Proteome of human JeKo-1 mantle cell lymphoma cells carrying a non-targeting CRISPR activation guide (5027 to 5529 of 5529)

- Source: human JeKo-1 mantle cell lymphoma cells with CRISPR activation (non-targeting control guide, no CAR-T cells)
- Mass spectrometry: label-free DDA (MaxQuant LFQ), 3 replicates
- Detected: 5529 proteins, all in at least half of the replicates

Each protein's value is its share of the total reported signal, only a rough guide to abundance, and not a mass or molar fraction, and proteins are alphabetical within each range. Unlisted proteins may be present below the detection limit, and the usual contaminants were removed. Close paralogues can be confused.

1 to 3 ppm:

| gene name | description |
| --- | --- |
| ABCB10 | ATP-binding cassette sub-family B member 10, mitochondrial |
| ACD | Adrenocortical dysplasia protein homolog |
| ACSS2 | Acetyl-coenzyme A synthetase, cytoplasmic |
| ADAT1 | tRNA-specific adenosine deaminase 1 |
| ADAT2 | tRNA-specific adenosine deaminase 2 |
| AGTPBP1 | Cytosolic carboxypeptidase 1 |
| AIRIM | AFG2-interacting ribosome maturation factor |
| AMZ2 | Archaemetzincin-2 |
| AP5S1 | AP-5 complex subunit sigma-1 |
| APOBEC2 | C->U-editing enzyme APOBEC-2 |
| APP | Amyloid-beta precursor protein |
| ARFGEF1 | Brefeldin A-inhibited guanine nucleotide-exchange protein 1 |
| ARFRP1 | ADP-ribosylation factor-related protein 1 |
| ARHGAP12 | Rho GTPase-activating protein 12 |
| ARL5B | ADP-ribosylation factor-like protein 5B |
| ARRDC1 | Arrestin domain-containing protein 1 |
| ATE1 | Arginyl-tRNA--protein transferase 1 |
| ATG13 | Autophagy-related protein 13 |
| ATG4C | Cysteine protease ATG4C |
| ATG9A | Autophagy-related protein 9A |
| ATP6AP1 | V-type proton ATPase subunit S1 |
| ATRX | Transcriptional regulator ATRX |
| ATXN7L3B | Ataxin-7-like protein 3B |
| AURKA | Aurora kinase A |
| B4GALT1 | Beta-1,4-galactosyltransferase 1 |
| BARD1 | BRCA1-associated RING domain protein 1 |
| BCL10 | B-cell lymphoma/leukemia 10 |
| BCL2L1 | Bcl-2-like protein 1 |
| BCL9 | B-cell CLL/lymphoma 9 protein |
| BECN1 | Beclin-1 |
| BET1L | BET1-like protein |
| BIRC5 | Baculoviral IAP repeat-containing protein 5 |
| BLK | Tyrosine-protein kinase Blk |
| BORCS5 | BLOC-1-related complex subunit 5 |
| BUB1 | Mitotic checkpoint serine/threonine-protein kinase BUB1 |
| C12orf57 | Protein C10 |
| C16orf87 | UPF0547 protein C16orf87 |
| C9orf40 | Uncharacterized protein C9orf40 |
| CAMLG | Guided entry of tail-anchored proteins factor CAMLG |
| CASP9 | Caspase-9 |
| CCDC117 | Coiled-coil domain-containing protein 117 |
| CCDC28B | Coiled-coil domain-containing protein 28B |
| CCDC32 | Coiled-coil domain-containing protein 32 |
| CCNL1 | Cyclin-L1 |
| CCNY | Cyclin-Y |
| CD22 | B-cell receptor CD22 |
| CD86 | T-lymphocyte activation antigen CD86 |
| CDK5RAP1 | Mitochondrial tRNA methylthiotransferase CDK5RAP1 |
| CDK5RAP2 | CDK5 regulatory subunit-associated protein 2 |
| CEP41 | Centrosomal protein of 41 kDa |
| CEP78 | Centrosomal protein of 78 kDa |
| CERS5 | Ceramide synthase 5 |
| CHML | Rab proteins geranylgeranyltransferase component A 2 |
| CHP1 | Calcineurin B homologous protein 1 |
| CLCN6 | H(+)/Cl(-) exchange transporter 6 |
| CLK2 | Dual specificity protein kinase CLK2 |
| CNN3 | Calponin-3 |
| COQ3 | Ubiquinone biosynthesis O-methyltransferase, mitochondrial |
| COX15 | Heme A synthase COX15 |
| CPTP | Ceramide-1-phosphate transfer protein |
| CRADD | Death domain-containing protein CRADD |
| CRCP | DNA-directed RNA polymerase III subunit RPC9 |
| CREBBP | CREB-binding protein |
| CRYM | Ketimine reductase mu-crystallin |
| CTAG2 | Cancer/testis antigen 2 |
| CYTIP | Cytohesin-interacting protein |
| DAG1 | Dystroglycan 1 |
| DGKH | Diacylglycerol kinase eta |
| DIS3L | DIS3-like exonuclease 1 |
| DLG3 | Disks large homolog 3 |
| DNA2 | DNA replication ATP-dependent helicase/nuclease DNA2 |
| DNAJB4 | DnaJ homolog subfamily B member 4 |
| DNAJC21 | DnaJ homolog subfamily C member 21 |
| DOCK6 | Dedicator of cytokinesis protein 6 |
| DROSHA | Ribonuclease 3 |
| DSCC1 | Sister chromatid cohesion protein DCC1 |
| DTWD2 | tRNA-uridine aminocarboxypropyltransferase 2 |
| EEPD1 | Endonuclease/exonuclease/phosphatase family domain-containing protein 1 |
| EHBP1 | EH domain-binding protein 1 |
| EIF4ENIF1 | Eukaryotic translation initiation factor 4E transporter |
| ELAC1 | Zinc phosphodiesterase ELAC protein 1 |
| ELOF1 | Transcription elongation factor 1 homolog |
| EMB | Embigin |
| EPB41L1 | Band 4.1-like protein 1 |
| ERICH1 | Glutamate-rich protein 1 |
| ETNK1 | Ethanolamine kinase 1 |
| FAM111A | Serine protease FAM111A |
| FAM3C | Protein FAM3C |
| FBXL8 | F-box/LRR-repeat protein 8 |
| FBXO2 | F-box only protein 2 |
| FBXO4 | F-box only protein 4 |
| FGFR1OP2 | FGFR1 oncogene partner 2 |
| FNDC3A | Fibronectin type-III domain-containing protein 3A |
| FOXO1 | Forkhead box protein O1 |
| FSAF1 | 40S small subunit processome assembly factor 1 |
| GDAP2 | Ganglioside-induced differentiation-associated protein 2 |
| GEMIN7 | Gem-associated protein 7 |
| GFER | FAD-linked sulfhydryl oxidase ALR |
| GGACT | Gamma-glutamylaminecyclotransferase |
| GIGYF1 | GRB10-interacting GYF protein 1 |
| GKAP1 | G kinase-anchoring protein 1 |
| GLMP | Glycosylated lysosomal membrane protein |
| GNA11/GNAQ | Guanine nucleotide-binding protein subunit alpha-11 |
| GOLGA4 | Golgin subfamily A member 4 |
| GOLIM4 | Golgi integral membrane protein 4 |
| GPSM3 | G-protein-signaling modulator 3 |
| GSE1 | Genetic suppressor element 1 |
| GSKIP | GSK3B-interacting protein |
| GSTM4/GSTM1 | Glutathione S-transferase Mu 4 |
| HAUS1 | HAUS augmin-like complex subunit 1 |
| HDAC8 | Histone deacetylase 8 |
| HDAC9 | Histone deacetylase 9 |
| HEATR6 | HEAT repeat-containing protein 6 |
| HELZ2 | 3'-5' exoribonuclease HELZ2 |
| HEXD | Hexosaminidase D |
| HIRA | Protein HIRA |
| HJURP | Holliday junction recognition protein |
| HLA-DQB1 | HLA class II histocompatibility antigen, DQ beta 1 chain |
| HPS1 | BLOC-3 complex member HPS1 |
| HPS4 | BLOC-3 complex member HPS4 |
| ICAM2 | Intercellular adhesion molecule 2 |
| IFT27 | Intraflagellar transport protein 27 homolog |
| ING1 | Inhibitor of growth protein 1 |
| INO80 | Chromatin-remodeling ATPase INO80 |
| INPP4A | Inositol polyphosphate-4-phosphatase type I A |
| INPP5K | Inositol polyphosphate 5-phosphatase K |
| KANSL2 | KAT8 regulatory NSL complex subunit 2 |
| KATNB1 | Katanin p80 WD40 repeat-containing subunit B1 |
| KCTD10 | BTB/POZ domain-containing adapter for CUL3-mediated RhoA degradation protein 3 |
| KDM1B | Lysine-specific histone demethylase 2 |
| KDM4A | Lysine-specific demethylase 4A |
| KIF21A | Kinesin-like protein KIF21A |
| KLF16 | Krueppel-like factor 16 |
| KLHL36 | Kelch-like protein 36 |
| L3MBTL2 | Lethal(3)malignant brain tumor-like protein 2 |
| LCMT2 | tRNA wybutosine-synthesizing protein 4 |
| LGALS3BP | Galectin-3-binding protein |
| LGALS8 | Galectin-8 |
| LGALSL | Galectin-related protein |
| LMBRD2 | G-protein coupled receptor-associated protein LMBRD2 |
| LMF2 | Lipase maturation factor 2 |
| LRRC1 | Leucine-rich repeat-containing protein 1 |
| LTO1 | Protein LTO1 homolog |
| LZTR1 | Leucine-zipper-like transcriptional regulator 1 |
| MAFG/MAFF/MAFK | Transcription factor MafG |
| MAPK8IP3 | C-Jun-amino-terminal kinase-interacting protein 3 |
| MAPKAPK2 | MAP kinase-activated protein kinase 2 |
| MARF1 | Meiosis regulator and mRNA stability factor 1 |
| MAU2 | MAU2 chromatid cohesion factor homolog |
| MCUB | Calcium uniporter regulatory subunit MCUb, mitochondrial |
| MED10 | Mediator of RNA polymerase II transcription subunit 10 |
| MEF2A | Myocyte-specific enhancer factor 2A |
| MEF2B | Myocyte-specific enhancer factor 2B |
| METTL2B/METTL2A | tRNA N(3)-cytidine methyltransferase METTL2B |
| MFN1 | Mitofusin-1 |
| MGA | MAX gene-associated protein |
| MGAT1 | Alpha-1,3-mannosyl-glycoprotein 2-beta-N-acetylglucosaminyltransferase |
| MICALL1 | MICAL-like protein 1 |
| MICU2 | Calcium uptake protein 2, mitochondrial |
| MME | Neprilysin |
| MRNIP | MRN complex-interacting protein |
| MT-ND5 | NADH-ubiquinone oxidoreductase chain 5 |
| MTERF3 | Transcription termination factor 3, mitochondrial |
| MTERF4 | Transcription termination factor 4, mitochondrial |
| MTFR1L | Mitochondrial fission regulator 1-like |
| MTG1 | Mitochondrial ribosome-associated GTPase 1 |
| MTR | Methionine synthase |
| MVB12B | Multivesicular body subunit 12B |
| MYBL2 | Myb-related protein B |
| MZT1 | Mitotic-spindle organizing protein 1 |
| NAV1 | Neuron navigator 1 |
| NCF1/NCF1B/NCF1C | Neutrophil cytosol factor 1 |
| NCF2 | Neutrophil cytosol factor 2 |
| NCOA6 | Nuclear receptor coactivator 6 |
| NDUFAF5 | Arginine-hydroxylase NDUFAF5, mitochondrial |
| NEK3 | Serine/threonine-protein kinase Nek3 |
| NF1 | Neurofibromin |
| NFATC3 | Nuclear factor of activated T-cells, cytoplasmic 3 |
| NFKBIB | NF-kappa-B inhibitor beta |
| NFYA | Nuclear transcription factor Y subunit alpha |
| NKIRAS2 | NF-kappa-B inhibitor-interacting Ras-like protein 2 |
| NOCT | Nocturnin |
| NOPCHAP1 | NOP protein chaperone 1 |
| NPEPL1 | Probable aminopeptidase NPEPL1 |
| NR2C2 | Nuclear receptor subfamily 2 group C member 2 |
| NRDE2 | Nuclear exosome regulator NRDE2 |
| NRM | Nurim |
| NSD3 | Histone-lysine N-methyltransferase NSD3 |
| NUDT16L1 | Tudor-interacting repair regulator protein |
| NUDT19 | Acyl-coenzyme A diphosphatase NUDT19 |
| NUDT8 | Mitochondrial coenzyme A diphosphatase NUDT8 |
| OXNAD1 | Oxidoreductase NAD-binding domain-containing protein 1 |
| OXSM | 3-oxoacyl-[acyl-carrier-protein] synthase, mitochondrial |
| PACC1 | Proton-activated chloride channel |
| PAG1 | Phosphoprotein associated with glycosphingolipid-enriched microdomains 1 |
| PAN3 | PAN2-PAN3 deadenylation complex subunit PAN3 |
| PARL | Presenilin-associated rhomboid-like protein, mitochondrial |
| PARP4 | Protein mono-ADP-ribosyltransferase PARP4 |
| PAWR | PRKC apoptosis WT1 regulator protein |
| PBX2 | Pre-B-cell leukemia transcription factor 2 |
| PCGF1 | Polycomb group RING finger protein 1 |
| PCLAF | PCNA-associated factor |
| PDCD2 | Programmed cell death protein 2 |
| PDE3B | cGMP-inhibited 3',5'-cyclic phosphodiesterase 3B |
| PDE7A | High affinity 3',5'-cyclic-AMP phosphodiesterase 7A |
| PDP1 | [Pyruvate dehydrogenase [acetyl-transferring]]-phosphatase 1, mitochondrial |
| PECAM1 | Platelet endothelial cell adhesion molecule |
| PHF2 | Lysine-specific demethylase PHF2 |
| PHF20 | PHD finger protein 20 |
| PHF20L1 | PHD finger protein 20-like protein 1 |
| PHYKPL | 5-phosphohydroxy-L-lysine phospho-lyase |
| PI4K2B | Phosphatidylinositol 4-kinase type 2-beta |
| PIGK | GPI-anchor transamidase |
| PIGT | GPI-anchor transamidase component PIGT |
| PIK3CA | Phosphatidylinositol 4,5-bisphosphate 3-kinase catalytic subunit alpha isoform |
| PIK3R2 | Phosphatidylinositol 3-kinase regulatory subunit beta |
| PITPNM1 | Membrane-associated phosphatidylinositol transfer protein 1 |
| PITPNM2 | Membrane-associated phosphatidylinositol transfer protein 2 |
| PJA2 | E3 ubiquitin-protein ligase Praja-2 |
| PKNOX1/PKNOX2 | Homeobox protein PKNOX1 |
| PLCB2 | 1-phosphatidylinositol 4,5-bisphosphate phosphodiesterase beta-2 |
| PMM1 | Phosphomannomutase 1 |
| PNKD | Probable thioesterase PNKD |
| POGK | Pogo transposable element with KRAB domain |
| POLD4 | DNA polymerase delta subunit 4 |
| POLE2 | DNA polymerase epsilon subunit 2 |
| POLG | DNA polymerase subunit gamma-1 |
| POLR3GL | DNA-directed RNA polymerase III subunit RPC7-like |
| POM121 | Nuclear envelope pore membrane protein POM 121 |
| POMP | Proteasome maturation protein |
| PPP2CB | Serine/threonine-protein phosphatase 2A catalytic subunit beta isoform |
| PPP2R5A | Serine/threonine-protein phosphatase 2A 56 kDa regulatory subunit alpha isoform |
| PPP2R5B | Serine/threonine-protein phosphatase 2A 56 kDa regulatory subunit beta isoform |
| PRKCA | Protein kinase C alpha type |
| PRORP | Mitochondrial ribonuclease P catalytic subunit |
| PRRC2B | Protein PRRC2B |
| PRSS21 | Testisin |
| PTEN | Phosphatidylinositol 3,4,5-trisphosphate 3-phosphatase and dual-specificity protein phosphatase PTEN |
| PTP4A1 | Protein tyrosine phosphatase type IVA 1 |
| PTPN12 | Tyrosine-protein phosphatase non-receptor type 12 |
| QPCTL | Glutaminyl-peptide cyclotransferase-like protein |
| R3HCC1L | Coiled-coil domain-containing protein R3HCC1L |
| RAB8B | Ras-related protein Rab-8B |
| RAD51AP1 | RAD51-associated protein 1 |
| RALBP1 | RalA-binding protein 1 |
| RALGAPA1 | Ral GTPase-activating protein subunit alpha-1 |
| RBKS | Ribokinase |
| RBM7 | RNA-binding protein 7 |
| REEP4 | Receptor expression-enhancing protein 4 |
| RGS19 | Regulator of G-protein signaling 19 |
| RHBDF2 | Inactive rhomboid protein 2 |
| RNF123 | E3 ubiquitin-protein ligase RNF123 |
| RNF169 | E3 ubiquitin-protein ligase RNF169 |
| RNF220 | E3 ubiquitin-protein ligase RNF220 |
| RNF41 | E3 ubiquitin-protein ligase NRDP1 |
| RNF5 | E3 ubiquitin-protein ligase RNF5 |
| ROR1 | Inactive tyrosine-protein kinase transmembrane receptor ROR1 |
| RPUSD3 | Mitochondrial mRNA pseudouridine synthase RPUSD3 |
| RREB1 | Ras-responsive element-binding protein 1 |
| RRM2B | Ribonucleoside-diphosphate reductase subunit M2 B |
| RUSF1 | RUS family member 1 |
| RXRB/RXRA | Retinoic acid receptor RXR-beta |
| SAC3D1 | SAC3 domain-containing protein 1 |
| SACS | Sacsin |
| SAMD9 | Sterile alpha motif domain-containing protein 9 |
| SBF1 | Myotubularin-related protein 5 |
| SCAI | Protein SCAI |
| SCAND1 | SCAN domain-containing protein 1 |
| SCNM1 | Sodium channel modifier 1 |
| SDF2 | Stromal cell-derived factor 2 |
| SELENOK | Selenoprotein K |
| SELENOS | Selenoprotein S |
| SENP2 | Sentrin-specific protease 2 |
| SENP7 | Sentrin-specific protease 7 |
| SETD7 | Histone-lysine N-methyltransferase SETD7 |
| SETDB2 | Histone-lysine N-methyltransferase SETDB2 |
| SH2D2A | SH2 domain-containing protein 2A |
| SIRT3 | NAD-dependent protein deacetylase sirtuin-3, mitochondrial |
| SKP2 | S-phase kinase-associated protein 2 |
| SLC23A2 | Solute carrier family 23 member 2 |
| SLC25A30 | Kidney mitochondrial carrier protein 1 |
| SLC30A5 | Proton-coupled zinc antiporter SLC30A5 |
| SLC39A14 | Metal cation symporter ZIP14 |
| SLC43A1 | Large neutral amino acids transporter small subunit 3 |
| SLC4A7 | Sodium bicarbonate cotransporter 3 |
| SMARCA2 | SWI/SNF-related matrix-associated actin-dependent regulator of chromatin subfamily A member 2 |
| SMIM20 | Small integral membrane protein 20 |
| SNAP25 | Synaptosomal-associated protein 25 |
| SNAPC4 | snRNA-activating protein complex subunit 4 |
| SNRNP35 | U11/U12 small nuclear ribonucleoprotein 35 kDa protein |
| SNX11 | Sorting nexin-11 |
| SNX20 | Sorting nexin-20 |
| SNX29P2 | Putative protein SNX29P2 |
| SP140 | Nuclear body protein SP140 |
| SP4 | Transcription factor Sp4 |
| SPATA13 | Spermatogenesis-associated protein 13 |
| SPATS2 | Spermatogenesis-associated serine-rich protein 2 |
| SPNS1 | Protein spinster homolog 1 |
| SSX4 | Protein SSX4 |
| ST6GAL1 | Beta-galactoside alpha-2,6-sialyltransferase 1 |
| STAU2 | Double-stranded RNA-binding protein Staufen homolog 2 |
| STIM2 | Stromal interaction molecule 2 |
| STK3 | Serine/threonine-protein kinase 3 |
| STX1B | Syntaxin-1B |
| STX6 | Syntaxin-6 |
| SUPT7L | STAGA complex 65 subunit gamma |
| SUV39H1 | Histone-lysine N-methyltransferase SUV39H1 |
| SYNJ2BP-COX16 | Cytochrome c oxidase assembly protein COX16 homolog, mitochondrial |
| TADA3 | Transcriptional adapter 3 |
| TAF1C | TATA box-binding protein-associated factor RNA polymerase I subunit C |
| TAF5L | TAF5-like RNA polymerase II p300/CBP-associated factor-associated factor 65 kDa subunit 5L |
| TARBP1 | tRNA (guanosine(18)-2'-O)-methyltransferase TARBP1 |
| TARBP2 | RISC-loading complex subunit TARBP2 |
| TBC1D10A | TBC1 domain family member 10A |
| TBC1D10C | Carabin |
| TBPL1 | TATA box-binding protein-like 1 |
| TCAF1 | TRPM8 channel-associated factor 1 |
| TCIRG1 | V-type proton ATPase 116 kDa subunit a 3 |
| TDG | G/T mismatch-specific thymine DNA glycosylase |
| TDRKH | Tudor and KH domain-containing protein |
| TEDC1 | Tubulin epsilon and delta complex protein 1 |
| TEDC2 | Tubulin epsilon and delta complex protein 2 |
| TENT2 | Poly(A) RNA polymerase GLD2 |
| TEPSIN | AP-4 complex accessory subunit Tepsin |
| TFAP4 | Transcription factor AP-4 |
| TGOLN2 | Trans-Golgi network integral membrane protein 2 |
| TGS1 | Trimethylguanosine synthase |
| TIMM17B | Mitochondrial import inner membrane translocase subunit Tim17-B |
| TIMM23B/TIMM23 | Mitochondrial import inner membrane translocase subunit Tim23B |
| TINF2 | TERF1-interacting nuclear factor 2 |
| TJAP1 | Tight junction-associated protein 1 |
| TMCO4 | Transmembrane and coiled-coil domain-containing protein 4 |
| TMEM100 | Transmembrane protein 100 |
| TMEM106B | Transmembrane protein 106B |
| TMEM165 | Putative divalent cation/proton antiporter TMEM165 |
| TMEM230 | Transmembrane protein 230 |
| TMEM268 | Transmembrane protein 268 |
| TMEM65 | Transmembrane protein 65 |
| TMEM87A | Transmembrane protein 87A |
| TMF1 | TATA element modulatory factor |
| TMTC3 | Protein O-mannosyl-transferase TMTC3 |
| TNFAIP3 | Tumor necrosis factor alpha-induced protein 3 |
| TNFAIP8L2 | Tumor necrosis factor alpha-induced protein 8-like protein 2 |
| TOP3A | DNA topoisomerase 3-alpha |
| TOR1B | Torsin-1B |
| TOR2A | Torsin-2A |
| TRAF6 | TNF receptor-associated factor 6 |
| TRAPPC10 | Trafficking protein particle complex subunit 10 |
| TRIB3 | Tribbles homolog 3 |
| TRIM2/TRIM3 | Tripartite motif-containing protein 2 |
| TRIP4 | Activating signal cointegrator 1 |
| TRMT11 | tRNA (guanine(10)-N(2))-methyltransferase TRMT11 |
| TRMT61B | tRNA (adenine(58)-N(1))-methyltransferase, mitochondrial |
| TSC22D2 | TSC22 domain family protein 2 |
| TSEN34 | tRNA-splicing endonuclease subunit Sen34 |
| TSEN54 | tRNA-splicing endonuclease subunit Sen54 |
| TSPAN14 | Tetraspanin-14 |
| TSTD2 | Thiosulfate sulfurtransferase/rhodanese-like domain-containing protein 2 |
| TTC33 | Tetratricopeptide repeat protein 33 |
| TTL | Tubulin--tyrosine ligase |
| TTLL13 | Tubulin polyglutamylase TTLL13 |
| TUBGCP6 | Gamma-tubulin complex component 6 |
| TYMP | Thymidine phosphorylase |
| UBA7 | Ubiquitin-like modifier-activating enzyme 7 |
| UBE2F | NEDD8-conjugating enzyme UBE2F |
| UEVLD | Ubiquitin-conjugating enzyme E2 variant 3 |
| UNC119 | Protein unc-119 homolog A |
| UNC93B1 | Protein unc-93 homolog B1 |
| USP46/USP12 | Ubiquitin carboxyl-terminal hydrolase 46 |
| VMA22 | Vacuolar ATPase assembly protein VMA22 |
| VMP1 | Vacuole membrane protein 1 |
| VPS35L | VPS35 endosomal protein-sorting factor-like |
| VRK2 | Serine/threonine-protein kinase VRK2 |
| VRK3 | Serine/threonine-protein kinase VRK3 |
| WARS2 | Tryptophan--tRNA ligase, mitochondrial |
| WASF1 | Actin-binding protein WASF1 |
| WDR20 | WD repeat-containing protein 20 |
| WDR47 | WD repeat-containing protein 47 |
| WDSUB1 | WD repeat, SAM and U-box domain-containing protein 1 |
| WFS1 | Wolframin |
| XRCC3 | DNA repair protein XRCC3 |
| YAE1 | Protein YAE1 homolog |
| ZBED1 | E3 SUMO-protein ligase ZBED1 |
| ZBTB40 | Zinc finger and BTB domain-containing protein 40 |
| ZBTB7A | Zinc finger and BTB domain-containing protein 7A |
| ZBTB8OS | Protein archease |
| ZBTB9 | Zinc finger and BTB domain-containing protein 9 |
| ZCCHC7 | Zinc finger CCHC domain-containing protein 7 |
| ZCRB1 | Zinc finger CCHC-type and RNA-binding motif-containing protein 1 |
| ZDHHC5 | Palmitoyltransferase ZDHHC5 |
| ZEB1 | Zinc finger E-box-binding homeobox 1 |
| ZFAND6 | AN1-type zinc finger protein 6 |
| ZFYVE16 | Zinc finger FYVE domain-containing protein 16 |
| ZNF281 | Zinc finger protein 281 |
| ZNF296 | Zinc finger protein 296 |
| ZNF3 | Zinc finger protein 3 |
| ZNF516 | Zinc finger protein 516 |
| ZNF644 | Zinc finger protein 644 |
| ZRSR2/ZRSR2P1 | U2 small nuclear ribonucleoprotein auxiliary factor 35 kDa subunit-related protein 2 |
| ZWINT | Outer kinetochore KNL1 complex subunit ZWINT |

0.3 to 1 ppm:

| gene | protein name |
| --- | --- |
| AFF4 | AF4/FMR2 family member 4 |
| AGAP3 | Arf-GAP with GTPase, ANK repeat and PH domain-containing protein 3 |
| AHDC1 | Transcription factor Gibbin |
| AIFM2 | Ferroptosis suppressor protein 1 |
| AKT3 | RAC-gamma serine/threonine-protein kinase |
| ANAPC16 | Anaphase-promoting complex subunit 16 |
| APPBP2 | Amyloid protein-binding protein 2 |
| ATP6AP2 | Renin receptor |
| AUH | Methylglutaconyl-CoA hydratase, mitochondrial |
| BORCS6 | BLOC-1-related complex subunit 6 |
| BRPF1 | Peregrin |
| C18orf21 | UPF0711 protein C18orf21 |
| CAPN5 | Calpain-5 |
| CBARP | Voltage-dependent calcium channel beta subunit-associated regulatory protein |
| CD320 | CD320 antigen |
| CDC7 | Cell division cycle 7-related protein kinase |
| CENPL | Centromere protein L |
| CIR1 | Corepressor interacting with RBPJ 1 |
| CKAP2L | Cytoskeleton-associated protein 2-like |
| EAPP | E2F-associated phosphoprotein |
| EDRF1 | Erythroid differentiation-related factor 1 |
| ERCC5 | DNA excision repair protein ERCC-5 |
| FAM177A1 | Protein FAM177A1 |
| FARS2 | Phenylalanine--tRNA ligase, mitochondrial |
| FBXL20/FBXL2 | F-box/LRR-repeat protein 20 |
| FERRY3 | Ferry endosomal RAB5 effector complex subunit 3 |
| FIGNL1 | Fidgetin-like protein 1 |
| FIRRM | FIGNL1-interacting regulator of recombination and mitosis |
| GALNS | N-acetylgalactosamine-6-sulfatase |
| GBP1 | Guanylate-binding protein 1 |
| GCAT | 2-amino-3-ketobutyrate coenzyme A ligase, mitochondrial |
| GOLM1 | Golgi membrane protein 1 |
| H2BC12/H2BC12L | Histone H2B type 1-K |
| HECA | Headcase protein homolog |
| HERC1 | Probable E3 ubiquitin-protein ligase HERC1 |
| ING3 | Inhibitor of growth protein 3 |
| INTS15 | Integrator complex subunit 15 |
| KBTBD7 | Kelch repeat and BTB domain-containing protein 7 |
| KDM5B | Lysine-specific demethylase 5B |
| KSR1 | Kinase suppressor of Ras 1 |
| MAGED1 | Melanoma-associated antigen D1 |
| MAPK8 | Mitogen-activated protein kinase 8 |
| MCRIP2 | MAPK regulated corepressor interacting protein 2 |
| MEA1 | Male-enhanced antigen 1 |
| METTL15 | 12S rRNA N(4)-cytidine methyltransferase METTL15 |
| MIB1 | E3 ubiquitin-protein ligase MIB1 |
| MIER3 | Mesoderm induction early response protein 3 |
| MMS22L | Protein MMS22-like |
| NEU1 | Sialidase-1 |
| NEURL4 | Neuralized-like protein 4 |
| NFX1 | Transcriptional repressor NF-X1 |
| NOTCH2 | Neurogenic locus notch homolog protein 2 |
| NTAQ1 | Protein N-terminal glutamine amidohydrolase |
| OFD1 | Centriole and centriolar satellite protein OFD1 |
| OSBPL10 | Oxysterol-binding protein-related protein 10 |
| PAK4 | Serine/threonine-protein kinase PAK 4 |
| PBXIP1 | Pre-B-cell leukemia transcription factor-interacting protein 1 |
| PCBD1 | Pterin-4-alpha-carbinolamine dehydratase |
| PCGF5 | Polycomb group RING finger protein 5 |
| PHC1 | Polyhomeotic-like protein 1 |
| PHC3 | Polyhomeotic-like protein 3 |
| PHF1 | PHD finger protein 1 |
| PIAS2 | E3 SUMO-protein ligase PIAS2 |
| PMS1 | PMS1 protein homolog 1 |
| POT1 | Protection of telomeres protein 1 |
| PPIP5K1 | Inositol hexakisphosphate and diphosphoinositol-pentakisphosphate kinase 1 |
| PRKCQ | Protein kinase C theta type |
| PTAR1 | Protein prenyltransferase alpha subunit repeat-containing protein 1 |
| PTCD2 | Pentatricopeptide repeat-containing protein 2, mitochondrial |
| PTPRA | Receptor-type tyrosine-protein phosphatase alpha |
| PWWP2A | PWWP domain-containing protein 2A |
| RAD17 | Cell cycle checkpoint protein RAD17 |
| RAD51B | DNA repair protein RAD51 homolog 2 |
| RETREG3 | Reticulophagy regulator 3 |
| RIC1 | Guanine nucleotide exchange factor subunit RIC1 |
| RMDN2 | Regulator of microtubule dynamics protein 2 |
| RTEL1 | Regulator of telomere elongation helicase 1 |
| RWDD2B | RWD domain-containing protein 2B |
| SH2B2 | SH2B adapter protein 2 |
| SMIM13 | Small integral membrane protein 13 |
| SNAPC3 | snRNA-activating protein complex subunit 3 |
| SP2 | Transcription factor Sp2 |
| SPICE1 | Spindle and centriole-associated protein 1 |
| STK33 | Serine/threonine-protein kinase 33 |
| STX2 | Syntaxin-2 |
| TBC1D17 | TBC1 domain family member 17 |
| TCEAL4/TCEAL2 | Transcription elongation factor A protein-like 4 |
| TEFM | Transcription elongation factor, mitochondrial |
| THUMPD2 | U6 snRNA (guanine-N(2))-methyltransferase THUMPD2 |
| TMEM131L | Transmembrane protein 131-like |
| TUBGCP5 | Gamma-tubulin complex component 5 |
| ULK3 | Serine/threonine-protein kinase ULK3 |
| UPRT | Uracil phosphoribosyltransferase homolog |
| USP32 | Ubiquitin carboxyl-terminal hydrolase 32 |
| VAMP4 | Vesicle-associated membrane protein 4 |
| YAF2 | YY1-associated factor 2 |
| ZBTB1 | Zinc finger and BTB domain-containing protein 1 |
| ZFAND2B | AN1-type zinc finger protein 2B |
| ZFYVE26 | Zinc finger FYVE domain-containing protein 26 |
| ZNF107 | Zinc finger protein 107 |
| ZNF131 | Zinc finger protein 131 |
| ZSCAN21 | Zinc finger and SCAN domain-containing protein 21 |
| ZYG11B | Protein zyg-11 homolog B |